Adcy8 Adenylate cyclase type 8, Mus musculus

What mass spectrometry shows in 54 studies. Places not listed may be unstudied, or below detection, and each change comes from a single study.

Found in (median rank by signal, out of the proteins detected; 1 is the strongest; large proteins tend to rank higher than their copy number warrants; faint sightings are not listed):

* cortical GFP-negative cells: rank 580 of 4700 (1 study)
* thalamus: rank 2100 of 8800 (1 study)
* olfactory bulb: rank 2100 of 5200 (2 studies, 2000 to 2200)
* cortical neurons: rank 3200 of 8600 (1 study)
* cerebral cortex: rank 3000 of 7000 (5 studies, 2300 to 3800)
* retina: rank 3300 of 7300 (3 studies, 2400 to 4100)
* hippocampus: rank 3100 of 6500 (11 studies, middle half 2800 to 3600)
* brain: rank 3500 of 6800 (14 studies, middle half 3200 to 4100)
* cerebellum: rank 3600 of 6700 (4 studies, 2400 to 4500)
* prefrontal cortex: rank 3300 of 5600 (2 studies, 2600 to 4000)
* hypothalamus: rank 3700 of 6700 (4 studies, 3100 to 3900)
* primary neurons: rank 5000 of 9200 (1 study)
* liver: rank 5700 of 11000 (1 study)
* striatum: rank 5000 of 7800 (3 studies, 2300 to 5100)
* kidney: rank 6200 of 11000 (1 study)

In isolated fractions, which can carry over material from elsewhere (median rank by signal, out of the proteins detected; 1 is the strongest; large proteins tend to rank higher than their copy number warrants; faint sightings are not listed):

* brain, membranes: rank 740 of 4300 (2 studies, 680 to 800)
* cerebral cortex, synaptoneurosomes: rank 2000 of 8600 (1 study)

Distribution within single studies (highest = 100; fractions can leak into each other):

* brain 100, liver 35, kidney 28
* dorsal spinal cord 100
* tectum 100, olfactory bulb 68, striatum 56, cerebellum 51, down to septum 34

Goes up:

* brain of C57BL/6J mice | 4 weeks vs 1 week of age | 1.7× (n=9)

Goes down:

* decellularized extracellular matrix of colon from mice | DSS colitis day 80 vs healthy | 2.2× (n=5)
* corpus callosum of mice | lysolecithin lesion at 7 dpi vs no injection | 1.5× (n=4)

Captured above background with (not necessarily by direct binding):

* immunoprecipitates from mouse olfactory bulb extract | anti-α1 IP vs anti-Gria2/3 control IP | 2.9× (n=4)

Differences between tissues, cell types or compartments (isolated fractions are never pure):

* Mus musculus | GFP-positive interneurons vs GFP-negative cells, both sham | 2.9× lower (n=6)
* Mus musculus | dorsal spinal cord vs dorsal root ganglia | quantified only in Spinal cord (n=6)
* Mus musculus | kidney vs brain | 3.6× lower (n=2)
* Mus musculus | liver vs brain | 2.9× lower (n=2)